Title: Proteins of cells isolated from a forelimb bone of naive mice (1 to 532 of 6386)

Marrow cells were flushed from a forelimb long bone of saline-perfused mice, and the bone fragments were added to the cells. The samples are recorded as forearm, while the study's description of the bones sampled names the humerus. The bone was cleared of muscle before processing.

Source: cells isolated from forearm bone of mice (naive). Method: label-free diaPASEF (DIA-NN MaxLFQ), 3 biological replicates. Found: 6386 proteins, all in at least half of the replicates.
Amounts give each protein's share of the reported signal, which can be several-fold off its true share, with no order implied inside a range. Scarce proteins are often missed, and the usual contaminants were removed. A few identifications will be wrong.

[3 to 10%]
  H2bc1/H2bc21
  Hbb-bs

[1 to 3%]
  Actb/Actg1
  H3-5/H3c1/H3c2/…
  H4c1
  Hba
  Ngp

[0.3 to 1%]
  Ahsg
  Alb
  Anxa1
  Atp5f1b
  Ca2
  Calr
  Cfl1
  Chil3
  Cotl1
  H1-2/H1-4/H1-1/…
  H1-4
  H1-5
  H2ac20/H2aj
  H2bc21
  H2bc9/H2bc4
  Hbb-b1
  Hnrnpa2b1
  Hspa8
  Ltf
  Myh9
  Pkm
  Ppia
  Prdx5
  Rps27a
  S100a9
  Tkt
  Tuba1a
  Vim

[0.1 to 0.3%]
  Acta1
  Ahnak
  Ahsp
  Aldh2
  Aldoa
  Anxa5
  Apoa1
  Arhgdib
  Arpc3
  Atp5f1a
  Atp5if1
  Blvrb
  Ca1
  Calm1/Calm2/Calm3
  Camp
  Cd177
  Clic1
  Coro1a
  Cox4i1
  Cox5a
  Cox6c
  Eef1a1
  Eef2
  Eif5a
  Eno1
  Epha4
  Eppk1
  Flna
  Fth1
  Ftl1
  Gapdh
  Gpi
  Gsn
  H2az1/H2az2
  Hmcn1
  Hmgb1
  Hmgb2
  Hnrnpk
  Hnrnpu
  Hp
  Hsp90aa1
  Hsp90ab1
  Hsp90b1
  Hspa5
  Hspd1
  Hspe1
  Itgb2
  Itgb5
  Itih2
  Klhdc8a
  Lcn2
  Lcp1
  Ldha
  Lgals1
  Lmnb1
  Map1b
  Mdh1
  Mif
  Mpo
  Mug1
  Myh1
  Myh3/Myh8/Myh6/…
  Myl1
  Myl11
  Myl12b
  Myl6
  Ncl
  Npm1
  P4hb
  Pdia3
  Pfn1
  Pgd
  Pglyrp1
  Prdx1
  Prdx2
  Prdx6
  Prtn3
  Rac3/Rac1/Rac2
  Rap1a/Rap1b
  Rpl12
  Rplp2
  Rps18
  Rps19
  Rps20
  Rps21
  S100a6
  S100a8
  Serpinb1a
  Sh3bgrl3
  Sod1
  Tax1bp1
  Tpi1
  Tpm2
  Tpm3
  Tuba4a
  Txn
  Vcp
  Ywhaz

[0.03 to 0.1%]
  A2m
  Abcb6
  Abracl
  Acaa2
  Acadl
  Aco2
  Acp1
  Actbl2
  Actn1
  Actn4
  Actr3
  Adgb
  Afg2a
  Afm
  Ahcy
  Ak2
  Akap6
  Aldoart2
  Alox5ap
  Alyref
  Angptl1
  Anp32a
  Anp32b
  Anxa11
  Anxa2
  Anxa3
  Anxa6
  Aprt
  Aqp1
  Arhgap10
  Arhgdia
  Arhgef11
  Arpc1b
  Arpc2
  Arpc4
  Arpc5
  Atic
  Atox1
  Atp2a1
  Atp5f1c
  Atp5pd
  Atp6v1a
  Banf1
  Bbs9
  Bltp2
  C1qbp
  C3
  Canx
  Cap1
  Capg
  Capza1
  Capza2
  Carmil2
  Casq1
  Cat
  Ccdc50
  Cct2
  Cct3
  Cct4
  Cct8
  Cd44
  Cd68
  Cdc34
  Cdc42
  Ckap4
  Ckm
  Clta
  Cltc
  Cmpk1
  Cnksr3
  Col1a1
  Col1a2
  Coro1b
  Cox5b
  Cox6b1
  Cox7a2
  Creg1
  Crip1
  Crocc
  Cs
  Ctsb
  Ctsd
  Ctse
  Ctsg
  Ctsz
  Cyb5a
  Cyc1
  Cyrib
  Dars1
  Dbi
  Ddost
  Ddt
  Ddx39a/Ddx39b
  Ddx5
  Dlat
  Dld
  Dlst
  Dpy30
  Dstn
  Ear1
  Ear2
  Eea1
  Eef1b
  Eef1d
  Eef1g
  Efhd2
  Eif1/Eif1b
  Elane
  Elavl1
  Eml5
  Eml6
  Eno3
  Epx
  Erh
  Erp29
  Etfb
  Ezr
  Fabp5
  Fanca
  Fbln1
  Fh
  Fkbp3
  Flnc
  Fus
  Fv1
  G6pd2/G6pdx
  G6pdx
  Gatd1
  Gda
  Gdi2
  Glo1
  Glud1
  Got2
  Gpx1
  Gsr
  Gstm1
  Gsto1
  H1-0
  H2ax/H2ac21
  Hadha
  Hadhb
  Hagh
  Hcls1
  Hexa
  Hexb
  Hint1
  Hk3
  Hmbs
  Hmgb3
  Hnrnpa1
  Hnrnpa3
  Hnrnpab
  Hnrnpc
  Hnrnpd
  Hnrnpf
  Hnrnpl
  Hnrnpm
  Hspa9
  Idh1
  Idh2
  Idh3a
  Ifit1bl2
  Iqgap1
  Itgam
  Itih4
  Khsrp
  Kidins220
  Kif5c
  Kpnb1
  Lamp2
  Lbr
  Lgals3
  Lmna
  Lmnb2
  Lrg1
  Lrrc59
  Lta4h
  Lyz2
  Macroh2a1
  Magee2
  Mcm3
  Mdh2
  Mmp8
  Mmp9
  Mon1a
  Mroh6
  Msn
  Mtco2
  Myh11
  Myh13
  Myh2
  Myh4
  Myh6/Myh7
  Myh7b/Myh3/Myh8/…
  Myh8/Myh4/Myh1
  Naca
  Nap1l1
  Nasp
  Ncf1
  Ndufa4
  Nectin4
  Nexn
  Nme1/Nme2
  Nme2
  Nup85
  Ogdh
  Ostf1
  Pa2g4
  Pabpc1
  Park7
  Pcbp1
  Pcna
  Pdha1
  Pdia4
  Pdia6
  Pebp1
  Pf4
  Pgam1
  Pgk1
  Pgls
  Phb1
  Plekhh2
  Pnp
  Ppib
  Prdx3
  Prdx4
  Prkcsh
  Psap
  Psma1
  Psma5
  Psmb1
  Psme1
  Ptbp1
  Ptges3
  Ptma
  Ptpn6
  Ptprc
  Pvalb
  Rab11b
  Rab15
  Rab27a
  Rab33b
  Rab35
  Rab7a
  Rabl3
  Rac2
  Rack1
  Ran
  Ranbp1
  Rbbp4/Rbbp7
  Rbm39
  Rbmx
  Rcc2
  Retnlg
  Rhoc/Rhoa
  Rhog
  Rnf112
  Rpl10a
  Rpl11
  Rpl13
  Rpl17
  Rpl19
  Rpl22
  Rpl26
  Rpl27
  Rpl31
  Rpl38
  Rpl5
  Rpl6
  Rpl8
  Rplp0
  Rpn1
  Rps10
  Rps11
  Rps12
  Rps13
  Rps14
  Rps15a
  Rps25
  Rps28
  Rps3
  Rps3a
  Rps4x
  Rps5
  Rps6
  Rps8
  Rps9
  Rpsa
  Rrn3
  S100a11
  S100a4
  Sarnp
  Scp2
  Sdha
  Sdhb
  Serpinb1b/Serpinb1a
  Serpinc1
  Set
  Sfn
  Sfpq
  Shroom3
  Slc25a4
  Slc25a5
  Slc4a1
  Slk
  Spta1
  Sptan1
  Sptb
  Sptbn1
  Sri
  Srrm2
  Srsf1
  Srsf2
  Srsf3
  Srsf7
  Ssr1
  Stip1
  Stk33
  Stmn1
  Stom
  Sun2
  Syncrip
  Tagln2
  Taldo1
  Tcp1
  Tfrc
  Tln1
  Tlr6
  Tma7
  Tmc5
  Tmed9
  Tmpo
  Tnnt3
  Tpm1
  Tpm3-rs7
  Trap1
  Ttll5
  Ttr
  Tuba3a/Tuba4a/Tuba8
  Tubb5
  Tufm
  Txnl1
  Uba1y/Uba1
  Ubac2
  Ube2i
  Ube2l3
  Ube2n
  Ube2v1/Ube2v2
  Upf2
  Uqcrb
  Uqcrc1
  Uqcrfs1
  Uqcrh
  Uqcrq
  Vapa
  Vasp
  Vcl
  Vdac1
  Vdac2
  Vdac3
  Vps13c
  Wdr1
  Ywhab
  Ywhae
  Zdbf2

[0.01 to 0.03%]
  Arsb
  Atp5pf
  Bin2
  Bsg
  Capzb
  Cep128
  Cnn2
  Dnah6
  Gmfg
  Hnrnpa0
  Hspa4
  Lsp1
  Mthfd1
  Ncf2
  Numa1
  Pdcd6ip
  Phgdh
  Ppbp
  Psma4
  Psme3
  Pygl
  Rpl23a
  Rpl30
  Rpl35a
  Rpl7a
  Rps7
  Snrpb
  Snu13
  Sptbn2
  Srm
  Thbs1
  Trim28
  Urod
  Znf207

Blood-forming marrow dominates, with haemoglobins and neutrophil granule proteins near the top.